**C4b (Complement C4B), Rattus norvegicus**

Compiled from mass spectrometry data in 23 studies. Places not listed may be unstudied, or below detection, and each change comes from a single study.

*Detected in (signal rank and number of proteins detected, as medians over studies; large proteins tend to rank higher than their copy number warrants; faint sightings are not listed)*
  skin  #40 of 780 (1 study)
  blood plasma  #48 of 670 (2 studies, 45 to 50)
  biotube graft  #82 of 1600 (1 study)
  left atrium  #270 of 5600 (1 study)
  right atrium  #310 of 5700 (1 study)
  left ventricle  #450 of 5400 (1 study)
  right ventricle  #480 of 5300 (1 study)
  cerebrospinal fluid  #360 of 990 (1 study)
  glomerulus  #920 of 6200 (1 study)
  blood  #590 of 1400 (1 study)
  heart  #1300 of 4600 (5 studies, 1200 to 2400)
  skeletal muscle  #1900 of 3400 (1 study)
  submandibular gland  #2300 of 4700 (1 study)
  lung  #2900 of 7600 (2 studies, 2400 to 3500)
  kidney tubules  #2800 of 5900 (1 study)
  cerebral cortex  #2500 of 3900 (1 study)
  spinal cord  #3600 of 7100 (1 study)
  cardiomyocytes  #2700 of 4000 (1 study)
  neurointermediate lobe of pituitary  #4000 of 7300 (2 studies, 3200 to 4700)
  bone marrow mesenchymal stromal cells  #4100 of 7300 (1 study)

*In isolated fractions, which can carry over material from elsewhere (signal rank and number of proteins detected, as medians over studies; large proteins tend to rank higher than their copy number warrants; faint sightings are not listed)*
  liver, microsomes  #770 of 5400 (1 study)

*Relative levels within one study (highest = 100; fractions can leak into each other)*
  skeletal muscle 100, lung 80, testis 15, kidney 14

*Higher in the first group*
  MCAO with 7 days reperfusion vs sham, in right cerebral cortex of adult rats: 1.6× (n=4)
  MCAO with 14 days reperfusion vs sham, in right cerebral cortex of adult rats: 2.7× (n=4)
  NHE6 knockout vs wild type, in hippocampus of 8.5-month-old male rats: 1.6× (n=7)
  3 h after oleic acid vs before treatment, in lung tissue of rats: 5.2× (n=3)
  6 h after oleic acid vs before treatment, in lung tissue of rats: 4.3× (n=3)
  Tbx18 transduction vs GFP transduction, in neonatal rat ventricular myocytes in culture: 2× (n=5)
  cryoapplication spinal cord injury site vs intact (15 h), in spinal cord of adult Sprague-Dawley rats: 4.5× (n=2)

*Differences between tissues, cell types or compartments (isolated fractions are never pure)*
  tubules vs glomeruli, after ex vivo perifusion, in Rattus norvegicus: 9.2× lower (n=3)
  left atrium vs left ventricle, in heart tissue of rats: 1.5× higher (n=3)
  lung vs kidney, in Rattus norvegicus: 5.2× higher (n=4)
  right atrium vs right ventricle, in heart tissue of rats: 1.5× higher (n=3)
  leg muscle vs kidney, in Rattus norvegicus: 7.7× higher (n=4)